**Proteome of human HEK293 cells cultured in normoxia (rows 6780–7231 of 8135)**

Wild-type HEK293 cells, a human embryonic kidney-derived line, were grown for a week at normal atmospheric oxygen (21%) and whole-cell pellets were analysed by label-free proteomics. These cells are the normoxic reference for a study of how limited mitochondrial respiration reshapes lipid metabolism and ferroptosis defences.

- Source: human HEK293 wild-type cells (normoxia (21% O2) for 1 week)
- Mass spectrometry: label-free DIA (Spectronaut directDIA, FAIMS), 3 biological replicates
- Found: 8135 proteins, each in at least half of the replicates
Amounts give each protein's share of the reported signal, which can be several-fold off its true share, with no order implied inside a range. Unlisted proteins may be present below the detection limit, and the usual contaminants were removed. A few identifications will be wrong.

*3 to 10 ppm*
gene,protein id,protein
ABCB11,O95342,Bile salt export pump
ACOX3,O15254,Peroxisomal acyl-coenzyme A oxidase 3
ADCY6,O43306,Adenylate cyclase type 6
ADIPOR2,Q86V24,Adiponectin receptor protein 2
AGGF1,Q8N302,Angiogenic factor with G patch and FHA domains 1
AHDC1,Q5TGY3,Transcription factor Gibbin
AIRIM,Q9NX04,AFG2-interacting ribosome maturation factor
AMOTL1,Q8IY63,Angiomotin-like protein 1
ANKRD11,Q6UB99,Ankyrin repeat domain-containing protein 11
ANKRD13A,Q8IZ07,Ankyrin repeat domain-containing protein 13A
ANKRD26,Q9UPS8,Ankyrin repeat domain-containing protein 26
ANKRD40,Q6AI12,Ankyrin repeat domain-containing protein 40
ANKRD50,Q9ULJ7,Ankyrin repeat domain-containing protein 50
ANTXR2,P58335,Anthrax toxin receptor 2
AP3M2,P53677,AP-3 complex subunit mu-2
AP5M1,Q9H0R1,AP-5 complex subunit mu-1
AP5Z1,O43299,AP-5 complex subunit zeta-1
AREL1,O15033,Apoptosis-resistant E3 ubiquitin protein ligase 1
ARHGEF10,O15013,Rho guanine nucleotide exchange factor 10
ARHGEF16,Q5VV41,Rho guanine nucleotide exchange factor 16
ARHGEF39,Q8N4T4,Rho guanine nucleotide exchange factor 39
ARID4A,P29374,AT-rich interactive domain-containing protein 4A
ARMC5,Q96C12,Armadillo repeat-containing protein 5
ARMH3,Q5T2E6,Armadillo-like helical domain-containing protein 3
ARSK,Q6UWY0,Arylsulfatase K
ASMTL,O95671,Probable bifunctional dTTP/UTP pyrophosphatase/methyltransferase protein
ASXL2,Q76L83,Putative Polycomb group protein ASXL2
ATG4C,Q96DT6,Cysteine protease ATG4C
ATP13A3,Q9H7F0,Polyamine-transporting ATPase 13A3
ATP23,Q9Y6H3,Mitochondrial inner membrane protease ATP23 homolog
ATXN1L,P0C7T5,Ataxin-1-like
BACE1,P56817,Beta-secretase 1
BAG4,O95429,BAG family molecular chaperone regulator 4
BBS2,Q9BXC9,BBSome complex member BBS2
BEND7,Q8N7W2,BEN domain-containing protein 7
BICD1,Q96G01,Protein bicaudal D homolog 1
BMPR1A,P36894,Bone morphogenetic protein receptor type-1A
BNIP3L,O60238,BCL2/adenovirus E1B 19 kDa protein-interacting protein 3-like
BRAP,Q7Z569,BRCA1-associated protein
BRF1,Q92994,Transcription factor IIIB 90 kDa subunit
BUB1,O43683,Mitotic checkpoint serine/threonine-protein kinase BUB1
C2orf69,Q8N8R5,Mitochondrial protein C2orf69
C3orf38,Q5JPI3,Uncharacterized protein C3orf38
C9orf40,Q8IXQ3,Uncharacterized protein C9orf40
C9orf72,Q96LT7,Guanine nucleotide exchange factor C9orf72
CAMKMT,Q7Z624,Calmodulin-lysine N-methyltransferase
CAPN5,O15484,Calpain-5
CCNL2,Q96S94,Cyclin-L2
CCP110,O43303,Centriolar coiled-coil protein of 110 kDa
CEBPB,P17676,CCAAT/enhancer-binding protein beta
CENPO,Q9BU64,Centromere protein O
CEP120,Q8N960,Centrosomal protein of 120 kDa
CEP135,Q66GS9,Centrosomal protein of 135 kDa
CEP164,Q9UPV0,Centrosomal protein of 164 kDa
CEP20,Q96NB1,Centrosomal protein 20
CEP44,Q9C0F1,Centrosomal protein of 44 kDa
CEP89,Q96ST8,Centrosomal protein of 89 kDa
CHCHD7,Q9BUK0,Coiled-coil-helix-coiled-coil-helix domain-containing protein 7
CHD6,Q8TD26,Chromodomain-helicase-DNA-binding protein 6
CHST12,Q9NRB3,Carbohydrate sulfotransferase 12
CIBAR1,A1XBS5,CBY1-interacting BAR domain-containing protein 1
CLASRP,Q8N2M8,CLK4-associating serine/arginine rich protein
CLSTN3,Q9BQT9,Calsyntenin-3
CMIP,Q8IY22,C-Maf-inducing protein
CNTN4,Q8IWV2,Contactin-4
CREM,Q03060,cAMP-responsive element modulator
CRTC2,Q53ET0,CREB-regulated transcription coactivator 2
CRYL1,Q9Y2S2,Lambda-crystallin homolog
CSGALNACT2,Q8N6G5,Chondroitin sulfate N-acetylgalactosaminyltransferase 2
CTSH,P09668,Pro-cathepsin H
CYLD,Q9NQC7,Ubiquitin carboxyl-terminal hydrolase CYLD
CYP2U1,Q7Z449,Cytochrome P450 2U1
DCUN1D3,Q8IWE4,DCN1-like protein 3
DDX11,Q96FC9,ATP-dependent DNA helicase DDX11
DEPDC1B,Q8WUY9,DEP domain-containing protein 1B
DGAT1,O75907,Diacylglycerol O-acyltransferase 1
DNMBP,Q6XZF7,Dynamin-binding protein
DOCK9,Q9BZ29,Dedicator of cytokinesis protein 9
DPF1,Q92782,Zinc finger protein neuro-d4
DSE,Q9UL01,Dermatan-sulfate epimerase
DUS1L,Q6P1R4,tRNA-dihydrouridine(16/17) synthase [NAD(P)(+)]-like
E2F3,O00716,Transcription factor E2F3
ECHDC3,Q96DC8,"Enoyl-CoA hydratase domain-containing protein 3, mitochondrial"
EDARADD,Q8WWZ3,Ectodysplasin-A receptor-associated adapter protein
EFCAB7,A8K855,EF-hand calcium-binding domain-containing protein 7
EHD3,Q9NZN3,EH domain-containing protein 3
EMILIN3,Q9NT22,EMILIN-3
EML3,Q32P44,Echinoderm microtubule-associated protein-like 3
ENOSF1,Q7L5Y1,Mitochondrial enolase superfamily member 1
ERVK3-1,B3KNS4,Endogenous retrovirus group K3 member 1
ESCO1,Q5FWF5,N-acetyltransferase ESCO1
EVI5,O60447,Ecotropic viral integration site 5 protein homolog
FAM107B,Q9H098,Protein FAM107B
FAM117B,Q6P1L5,Protein FAM117B
FAM200C,Q8IZ13,Protein FAM200C
FAM204A,Q9H8W3,Protein FAM204A
FAM210B,Q96KR6,"Protein FAM210B, mitochondrial"
FAM83H,Q6ZRV2,Protein FAM83H
FBXO21,O94952,F-box only protein 21
FCSK,Q8N0W3,L-fucose kinase
FEM1B,Q9UK73,Protein fem-1 homolog B
FHIP1B,Q8N612,FHF complex subunit HOOK-interacting protein 1B
FIRRM,Q9NSG2,FIGNL1-interacting regulator of recombination and mitosis
FMN2,Q9NZ56,Formin-2
FOXF2,Q12947,Forkhead box protein F2
FOXJ3,Q9UPW0,Forkhead box protein J3
FRA10AC1,Q70Z53,Protein FRA10AC1
GAB1,Q13480,GRB2-associated-binding protein 1
GATM,P50440,"Glycine amidinotransferase, mitochondrial"
GGNBP2,Q9H3C7,Gametogenetin-binding protein 2
GJC1,P36383,Gap junction gamma-1 protein
GLT8D2,Q9H1C3,Glycosyltransferase 8 domain-containing protein 2
GNG7,O60262,Guanine nucleotide-binding protein G(I)/G(S)/G(O) subunit gamma-7
GNPTAB,Q3T906,N-acetylglucosamine-1-phosphotransferase subunits alpha/beta
GPRC5B,Q9NZH0,G-protein coupled receptor family C group 5 member B
GSDMD,P57764,Gasdermin-D
HECW2,Q9P2P5,E3 ubiquitin-protein ligase HECW2
HELZ2,Q9BYK8,3'-5' exoribonuclease HELZ2
HEMK2,Q9Y5N5,Methyltransferase HEMK2
HERC1,Q15751,Probable E3 ubiquitin-protein ligase HERC1
HIGD2A,Q9BW72,"HIG1 domain family member 2A, mitochondrial"
HJURP,Q8NCD3,Holliday junction recognition protein
HLA-DRB1,P01911,"HLA class II histocompatibility antigen, DRB1 beta chain"
HUS1,O60921,Checkpoint protein HUS1
ID4,P47928,DNA-binding protein inhibitor ID-4
IFIT1,P09914,Antiviral innate immune response effector IFIT1
IFT172,Q9UG01,Intraflagellar transport protein 172 homolog
IFT52,Q9Y366,Intraflagellar transport protein 52 homolog
IGFBP2,P18065,Insulin-like growth factor-binding protein 2
IL10RB,Q08334,Interleukin-10 receptor subunit beta
ILRUN,Q9H6K1,Protein ILRUN
INAFM2,P0DMQ5,Putative transmembrane protein INAFM2
INO80D,Q53TQ3,INO80 complex subunit D
INTS15,Q96N11,Integrator complex subunit 15
IP6K1,Q92551,Inositol hexakisphosphate kinase 1
IPO13,O94829,Importin-13
IRF2,P14316,Interferon regulatory factor 2
ISG20L2,Q9H9L3,Interferon-stimulated 20 kDa exonuclease-like 2
ITPKC,Q96DU7,Inositol-trisphosphate 3-kinase C
IVNS1ABP,Q9Y6Y0,Influenza virus NS1A-binding protein
JOSD1,Q15040,Josephin-1
JPH1,Q9HDC5,Junctophilin-1
KANK1,Q14678,KN motif and ankyrin repeat domain-containing protein 1
KANSL1,Q7Z3B3,KAT8 regulatory NSL complex subunit 1
KCMF1,Q9P0J7,E3 ubiquitin-protein ligase KCMF1
KCTD10,Q9H3F6,BTB/POZ domain-containing adapter for CUL3-mediated RhoA degradation protein 3
KCTD3,Q9Y597,BTB/POZ domain-containing protein KCTD3
KCTD9,Q7L273,BTB/POZ domain-containing protein KCTD9
KHK,P50053,Ketohexokinase
KIAA1143,Q96AT1,Uncharacterized protein KIAA1143
KIAA1217,Q5T5P2,Sickle tail protein homolog
KIAA1958,Q8N8K9,Uncharacterized protein KIAA1958
KLF3,P57682,Krueppel-like factor 3
L1CAM,P32004,Neural cell adhesion molecule L1
LPCAT4,Q643R3,Lysophospholipid acyltransferase LPCAT4
LRIG1,Q96JA1,Leucine-rich repeats and immunoglobulin-like domains protein 1
LRP10,Q7Z4F1,Low-density lipoprotein receptor-related protein 10
LRP11,Q86VZ4,Low-density lipoprotein receptor-related protein 11
LRRC28,Q86X40,Leucine-rich repeat-containing protein 28
LYZ,P61626,Lysozyme C
MAGI3,Q5TCQ9,"Membrane-associated guanylate kinase, WW and PDZ domain-containing protein 3"
MAN2C1,Q9NTJ4,Alpha-mannosidase 2C1
MAP3K21,Q5TCX8,Mitogen-activated protein kinase kinase kinase 21
MAP3K6,O95382,Mitogen-activated protein kinase kinase kinase 6
MAPK8,P45983,Mitogen-activated protein kinase 8
MAPKAP1,Q9BPZ7,Target of rapamycin complex 2 subunit MAPKAP1
MAPT,P10636,Microtubule-associated protein tau
MARK4,Q96L34,MAP/microtubule affinity-regulating kinase 4
MCEE,Q96PE7,"Methylmalonyl-CoA epimerase, mitochondrial"
MCOLN2,Q8IZK6,Mucolipin-2
MED21,Q13503,Mediator of RNA polymerase II transcription subunit 21
MGAT4B,Q9UQ53,"Alpha-1,3-mannosyl-glycoprotein 4-beta-N-acetylglucosaminyltransferase B"
MIER3,Q7Z3K6,Mesoderm induction early response protein 3
MKRN1,Q9UHC7,E3 ubiquitin-protein ligase makorin-1
MLLT6,P55198,Protein AF-17
MNT,Q99583,Max-binding protein MNT
MPC1,Q9Y5U8,Mitochondrial pyruvate carrier 1
MPZL2,O60487,Myelin protein zero-like protein 2
MRPL30,Q8TCC3,Large ribosomal subunit protein uL30m
MTBP,Q96DY7,Mdm2-binding protein
MTG2,Q9H4K7,Mitochondrial ribosome-associated GTPase 2
MVB12B,Q9H7P6,Multivesicular body subunit 12B
MVP,Q14764,Major vault protein
MYD88,Q99836,Myeloid differentiation primary response protein MyD88
MYSM1,Q5VVJ2,Deubiquitinase MYSM1
MZT2A,Q6P582,Mitotic-spindle organizing protein 2A
N4BP1,O75113,NEDD4-binding protein 1
NAF1,Q96HR8,H/ACA ribonucleoprotein complex non-core subunit NAF1
NANP,Q8TBE9,N-acylneuraminate-9-phosphatase
NATD1,Q8N6N6,Protein NATD1
NAXD,Q8IW45,ATP-dependent (S)-NAD(P)H-hydrate dehydratase
NBEAL2,Q6ZNJ1,Neurobeachin-like protein 2
NCS1,P62166,Neuronal calcium sensor 1
NDST1,P52848,Bifunctional heparan sulfate N-deacetylase/N-sulfotransferase 1
NDST2,P52849,Bifunctional heparan sulfate N-deacetylase/N-sulfotransferase 2
NDUFAF6,Q330K2,"NADH dehydrogenase (ubiquinone) complex I, assembly factor 6"
NECTIN1,Q15223,Nectin-1
NET1,Q7Z628,Neuroepithelial cell-transforming gene 1 protein
NFX1,Q12986,Transcriptional repressor NF-X1
NIPAL3,Q6P499,NIPA-like protein 3
NOMO1,Q15155,BOS complex subunit NOMO1
NQO1,P15559,NAD(P)H dehydrogenase [quinone] 1
NUS1,Q96E22,Dehydrodolichyl diphosphate synthase complex subunit NUS1
OGFRL1,Q5TC84,Opioid growth factor receptor-like protein 1
OIP5,O43482,Protein Mis18-beta
ORMDL3,Q8N138,ORM1-like protein 3
OXLD1,Q5BKU9,Oxidoreductase-like domain-containing protein 1
PAIP2B,Q9ULR5,Polyadenylate-binding protein-interacting protein 2B
PALD1,Q9ULE6,Paladin
PAN3,Q58A45,PAN2-PAN3 deadenylation complex subunit PAN3
PANK2,Q9BZ23,"Pantothenate kinase 2, mitochondrial"
PANK3,Q9H999,Pantothenate kinase 3
PAPOLG,Q9BWT3,Poly(A) polymerase gamma
PARD3B,Q8TEW8,Partitioning defective 3 homolog B
PARP16,Q8N5Y8,Protein mono-ADP-ribosyltransferase PARP16
PARP9,Q8IXQ6,Protein mono-ADP-ribosyltransferase PARP9
PCDH9,Q9HC56,Protocadherin-9
PCTP,Q9UKL6,Phosphatidylcholine transfer protein
PDE3B,Q13370,"cGMP-inhibited 3',5'-cyclic phosphodiesterase 3B"
PHLDB1,Q86UU1,Pleckstrin homology-like domain family B member 1
PIAS4,Q8N2W9,E3 SUMO-protein ligase PIAS4
PITPNM1,O00562,Membrane-associated phosphatidylinositol transfer protein 1
PKNOX1,P55347,Homeobox protein PKNOX1
PLCL2,Q9UPR0,Inactive phospholipase C-like protein 2
PLD2,O14939,Phospholipase D2
PLEKHA8,Q96JA3,Pleckstrin homology domain-containing family A member 8
POLE2,P56282,DNA polymerase epsilon subunit 2
POM121,Q96HA1,Nuclear envelope pore membrane protein POM 121
PPCDC,Q96CD2,Phosphopantothenoylcysteine decarboxylase
PPIP5K1,Q6PFW1,Inositol hexakisphosphate and diphosphoinositol-pentakisphosphate kinase 1
PRDM15,P57071,PR domain zinc finger protein 15
PRR36,Q9H6K5,Proline-rich protein 36
PSD3,Q9NYI0,PH and SEC7 domain-containing protein 3
PTPN3,P26045,Tyrosine-protein phosphatase non-receptor type 3
PUS7L,Q9H0K6,Pseudouridylate synthase PUS7L
PXK,Q7Z7A4,PX domain-containing protein kinase-like protein
QPCT,Q16769,Glutaminyl-peptide cyclotransferase
R3HDM1,Q15032,R3H domain-containing protein 1
RAB39A,Q14964,Ras-related protein Rab-39A
RABGAP1L,Q5R372,Rab GTPase-activating protein 1-like
RAD17,O75943,Cell cycle checkpoint protein RAD17
RAD51,Q06609,DNA repair protein RAD51 homolog 1
RADIL,Q96JH8,Ras-associating and dilute domain-containing protein
RALGPS2,Q86X27,Ras-specific guanine nucleotide-releasing factor RalGPS2
RASSF2,P50749,Ras association domain-containing protein 2
RBCK1,Q9BYM8,RanBP-type and C3HC4-type zinc finger-containing protein 1
RBM20,Q5T481,RNA-binding protein 20
RBM23,Q86U06,Probable RNA-binding protein 23
RCOR2,Q8IZ40,REST corepressor 2
RGS10,O43665,Regulator of G-protein signaling 10
RNF31,Q96EP0,E3 ubiquitin-protein ligase RNF31
RNF34,Q969K3,E3 ubiquitin-protein ligase RNF34
RTTN,Q86VV8,Rotatin
RUNX2,Q13950,Runt-related transcription factor 2
RYBP,Q8N488,RING1 and YY1-binding protein
SBF2,Q86WG5,Myotubularin-related protein 13
SEC14L2,O76054,SEC14-like protein 2
SESN2,P58004,Sestrin-2
SEZ6L2,Q6UXD5,Seizure 6-like protein 2
SGK3,Q96BR1,Serine/threonine-protein kinase Sgk3
SGO1,Q5FBB7,Shugoshin 1
SH2B1,Q9NRF2,SH2B adapter protein 1
SH3BP1,Q9Y3L3,SH3 domain-binding protein 1
SH3D19,Q5HYK7,SH3 domain-containing protein 19
SKA2,Q8WVK7,Spindle and kinetochore-associated protein 2
SLC19A2,O60779,Thiamine transporter 1
SLC1A3,P43003,Excitatory amino acid transporter 1
SLC22A23,A1A5C7,Solute carrier family 22 member 23
SLC25A23,Q9BV35,Mitochondrial adenyl nucleotide antiporter SLC25A23
SLC25A26,Q70HW3,Mitochondrial S-adenosylmethionine carrier protein
SLC25A28,Q96A46,Mitoferrin-2
SLC2A6,Q9UGQ3,"Solute carrier family 2, facilitated glucose transporter member 6"
SLC43A2,Q8N370,Large neutral amino acids transporter small subunit 4
SORBS1,Q9BX66,Sorbin and SH3 domain-containing protein 1
SORBS2,O94875,Sorbin and SH3 domain-containing protein 2
SP2,Q02086,Transcription factor Sp2
SP4,Q02446,Transcription factor Sp4
SPA17,Q15506,Sperm surface protein Sp17
SPNS1,Q9H2V7,Protein spinster homolog 1
STK33,Q9BYT3,Serine/threonine-protein kinase 33
STON1,Q9Y6Q2,Stonin-1
STRADA,Q7RTN6,STE20-related kinase adapter protein alpha
SVIP,Q8NHG7,Small VCP/p97-interacting protein
SYTL2,Q9HCH5,Synaptotagmin-like protein 2
TADA2A,O75478,Transcriptional adapter 2-alpha
TAF11,Q15544,Transcription initiation factor TFIID subunit 11
TAF1C,Q15572,TATA box-binding protein-associated factor RNA polymerase I subunit C
TBC1D31,Q96DN5,TBC1 domain family member 31
TCEA2,Q15560,Transcription elongation factor A protein 2
TFCP2,Q12800,Alpha-globin transcription factor CP2
TGFB1I1,O43294,Transforming growth factor beta-1-induced transcript 1 protein
TGFBR2,P37173,TGF-beta receptor type-2
THAP12,O43422,52 kDa repressor of the inhibitor of the protein kinase
TICRR,Q7Z2Z1,Treslin
TIGAR,Q9NQ88,"Fructose-2,6-bisphosphatase TIGAR"
TMEM163,Q8TC26,Transmembrane protein 163
TMEM179B,Q7Z7N9,Transmembrane protein 179B
TMEM260,Q9NX78,Protein O-mannosyl-transferase TMEM260
TMEM39B,Q9GZU3,Transmembrane protein 39B
TMT1B,Q6UX53,Thiol S-methyltransferase TMT1B
TNFRSF21,O75509,Tumor necrosis factor receptor superfamily member 21
TPGS1,Q6ZTW0,Tubulin polyglutamylase complex subunit 1
TRAPPC6A,O75865,Trafficking protein particle complex subunit 6A
TRIM13,O60858,E3 ubiquitin-protein ligase TRIM13
TRIM38,O00635,E3 ubiquitin-protein ligase TRIM38
TRIM44,Q96DX7,Tripartite motif-containing protein 44
TRMT2B,Q96GJ1,tRNA (uracil-5-)-methyltransferase homolog B
TROAP,Q12815,Tastin
TSC22D1,Q15714,TSC22 domain family protein 1
TSC22D4,Q9Y3Q8,TSC22 domain family protein 4
TSEN2,Q8NCE0,tRNA-splicing endonuclease subunit Sen2
TSPAN10,Q9H1Z9,Tetraspanin-10
TSPAN33,Q86UF1,Tetraspanin-33
TTC33,Q6PID6,Tetratricopeptide repeat protein 33
TTMP,Q5BVD1,TPA-induced transmembrane protein
TUB,P50607,Tubby protein homolog
TUSC1,Q2TAM9,Tumor suppressor candidate gene 1 protein
TYW5,A2RUC4,tRNA wybutosine-synthesizing protein 5
UBAP1,Q9NZ09,Ubiquitin-associated protein 1
UBE3D,Q7Z6J8,E3 ubiquitin-protein ligase E3D
UBR3,Q6ZT12,E3 ubiquitin-protein ligase UBR3
UBXN8,O00124,UBX domain-containing protein 8
UNC5C,O95185,Netrin receptor UNC5C
VPS13D,Q5THJ4,Intermembrane lipid transfer protein VPS13D
WDFY3,Q8IZQ1,WD repeat and FYVE domain-containing protein 3
WDR20,Q8TBZ3,WD repeat-containing protein 20
WDR25,Q64LD2,WD repeat-containing protein 25
WDR35,Q9P2L0,WD repeat-containing protein 35
WDTC1,Q8N5D0,WD and tetratricopeptide repeats protein 1
WEE1,P30291,Wee1-like protein kinase
WNT5A,P41221,Protein Wnt-5a
WNT5B,Q9H1J7,Protein Wnt-5b
YIPF2,Q9BWQ6,Protein YIPF2
YJU2B,P13994,Probable splicing factor YJU2B
ZBTB11,O95625,Zinc finger and BTB domain-containing protein 11
ZBTB14,O43829,Zinc finger and BTB domain-containing protein 14
ZBTB48,P10074,Zinc finger and BTB domain-containing protein 48
ZBTB9,Q96C00,Zinc finger and BTB domain-containing protein 9
ZDBF2,Q9HCK1,DBF4-type zinc finger-containing protein 2
ZFYVE19,Q96K21,Abscission/NoCut checkpoint regulator
ZHX1,Q9UKY1,Zinc fingers and homeoboxes protein 1
ZMAT5,Q9UDW3,Zinc finger matrin-type protein 5
ZNF155,Q12901,Zinc finger protein 155
ZNF184,Q99676,Zinc finger protein 184
ZNF219,Q9P2Y4,Zinc finger protein 219
ZNF277,Q9NRM2,Zinc finger protein 277
ZNF446,Q9NWS9,Zinc finger protein 446
ZNF646,O15015,Zinc finger protein 646
ZNF652,Q9Y2D9,Zinc finger protein 652
ZNF658B/ZNF658,Q4V348,Zinc finger protein 658B
ZNF664,Q8N3J9,Zinc finger protein 664
ZNRF1,Q8ND25,E3 ubiquitin-protein ligase ZNRF1

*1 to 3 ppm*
gene,accession,description
ABCA5,Q8WWZ7,Cholesterol transporter ABCA5
AKAP11,Q9UKA4,A-kinase anchor protein 11
AMMECR1,Q9Y4X0,Nuclear protein AMMECR1
ANKIB1,Q9P2G1,Ankyrin repeat and IBR domain-containing protein 1
ASAP2,O43150,"Arf-GAP with SH3 domain, ANK repeat and PH domain-containing protein 2"
ATG14,Q6ZNE5,Beclin 1-associated autophagy-related key regulator
BACH1,O14867,Transcription regulator protein BACH1
BCL11B,Q9C0K0,B-cell lymphoma/leukemia 11B
BLOC1S4,Q9NUP1,Biogenesis of lysosome-related organelles complex 1 subunit 4
CARMIL2,Q6F5E8,"Capping protein, Arp2/3 and myosin-I linker protein 2"
CCDC77,Q9BR77,Coiled-coil domain-containing protein 77
CCDC8,Q9H0W5,Coiled-coil domain-containing protein 8
CDC42EP3,Q9UKI2,Cdc42 effector protein 3
CHURC1,Q8WUH1,Protein Churchill
CNK3/IPCEF1/CNKSR3,G9CGD6,CNK3/IPCEF1 fusion protein
CRTC1,Q6UUV9,CREB-regulated transcription coactivator 1
CTH,P32929,Cystathionine gamma-lyase
DAB2IP,Q5VWQ8,Disabled homolog 2-interacting protein
DNAJC14,Q6Y2X3,DnaJ homolog subfamily C member 14
DNASE1L2,Q92874,Deoxyribonuclease-1-like 2
ELF2,Q15723,ETS-related transcription factor Elf-2
EMX1,Q04741,Homeobox protein EMX1
EP300,Q09472,Histone acetyltransferase p300
EPB41L1,Q9H4G0,Band 4.1-like protein 1
EPHB2,P29323,Ephrin type-B receptor 2
EPHX2,P34913,Bifunctional epoxide hydrolase 2
ESRP1,Q6NXG1,Epithelial splicing regulatory protein 1
EXT1,Q16394,Exostosin-1
FAAP100,Q0VG06,Fanconi anemia core complex-associated protein 100
FAM3A,P98173,Protein FAM3A
FANCB,Q8NB91,Fanconi anemia group B protein
FANCE,Q9HB96,Fanconi anemia group E protein
FASTK,Q14296,Fas-activated serine/threonine kinase
FBXL4,Q9UKA2,F-box/LRR-repeat protein 4
GIGYF1,O75420,GRB10-interacting GYF protein 1
GMCL1,Q96IK5,Germ cell-less protein-like 1
GPN2,Q9H9Y4,GPN-loop GTPase 2
HERPUD2,Q9BSE4,Homocysteine-responsive endoplasmic reticulum-resident ubiquitin-like domain member 2 protein
HOXC9,P31274,Homeobox protein Hox-C9
IBTK,Q9P2D0,Inhibitor of Bruton tyrosine kinase
IFIT3,O14879,Interferon-induced protein with tetratricopeptide repeats 3
IFT46,Q9NQC8,Intraflagellar transport protein 46 homolog
IFT57,Q9NWB7,Intraflagellar transport protein 57 homolog
IRS2,Q9Y4H2,Insulin receptor substrate 2
ITGB3,P05106,Integrin beta-3
KAT2B,Q92831,Histone acetyltransferase KAT2B
KLHDC3,Q9BQ90,Kelch domain-containing protein 3
LIAS,O43766,"Lipoyl synthase, mitochondrial"
LRRC58,Q96CX6,Leucine-rich repeat-containing protein 58
MED10,Q9BTT4,Mediator of RNA polymerase II transcription subunit 10
MEF2D,Q14814,Myocyte-specific enhancer factor 2D
MEX3C,Q5U5Q3,RNA-binding E3 ubiquitin-protein ligase MEX3C
MINDY1,Q8N5J2,Ubiquitin carboxyl-terminal hydrolase MINDY-1
MORC4,Q8TE76,MORC family CW-type zinc finger protein 4
MTRF1,O75570,"Peptide chain release factor 1, mitochondrial"
MYO10,Q9HD67,Unconventional myosin-X
NAV1,Q8NEY1,Neuron navigator 1
NGRN,Q9NPE2,Neugrin
ODF2,Q5BJF6,Outer dense fiber protein 2
PGAP1,Q75T13,GPI inositol-deacylase
PLD6,Q8N2A8,Mitochondrial cardiolipin hydrolase
PODXL2,Q9NZ53,Podocalyxin-like protein 2
PPP1R35,Q8TAP8,Protein phosphatase 1 regulatory subunit 35
PPTC7,Q8NI37,Protein phosphatase PTC7 homolog
PRDM10,Q9NQV6,PR domain zinc finger protein 10
PRKAR1B,P31321,cAMP-dependent protein kinase type I-beta regulatory subunit
PROX1,Q92786,Prospero homeobox protein 1
PRXL2C,Q7RTV5,Peroxiredoxin-like 2C
RAB2B,Q8WUD1,Ras-related protein Rab-2B
RALGAPA2,Q2PPJ7,Ral GTPase-activating protein subunit alpha-2
RASA2,Q15283,Ras GTPase-activating protein 2
RC3H1,Q5TC82,Roquin-1
RUNX1,Q01196,Runt-related transcription factor 1
SAMD4A,Q9UPU9,Protein Smaug homolog 1
SASH1,O94885,SAM and SH3 domain-containing protein 1
SENP2,Q9HC62,Sentrin-specific protease 2
SLC7A6,Q92536,Y+L amino acid transporter 2
SMYD3,Q9H7B4,Histone-lysine N-methyltransferase SMYD3
SPOP,O43791,Speckle-type POZ protein
SPTB,P11277,"Spectrin beta chain, erythrocytic"
STARD10,Q9Y365,START domain-containing protein 10
TBC1D7,Q9P0N9,TBC1 domain family member 7
TDRP,Q86YL5,Testis development-related protein
TENT4A,Q5XG87,Terminal nucleotidyltransferase 4A
TM2D1,Q9BX74,TM2 domain-containing protein 1
TMEM175,Q9BSA9,Endosomal/lysosomal proton channel TMEM175
TMEM62,Q0P6H9,Transmembrane protein 62
TNKS,O95271,Poly [ADP-ribose] polymerase tankyrase-1
TRAPPC14,Q8WVR3,Trafficking protein particle complex subunit 14
TSPYL2,Q9H2G4,Testis-specific Y-encoded-like protein 2
TUBB4A,P04350,Tubulin beta-4A chain
TXNDC11,Q6PKC3,Thioredoxin domain-containing protein 11
WIPF1,O43516,WAS/WASL-interacting protein family member 1
ZBED4,O75132,Zinc finger BED domain-containing protein 4
ZEB2,O60315,Zinc finger E-box-binding homeobox 2
ZFP30,Q9Y2G7,Zinc finger protein 30 homolog
ZFYVE21,Q9BQ24,Zinc finger FYVE domain-containing protein 21
ZKSCAN4,Q969J2,Zinc finger protein with KRAB and SCAN domains 4
ZNF131,P52739,Zinc finger protein 131
ZSCAN21,Q9Y5A6,Zinc finger and SCAN domain-containing protein 21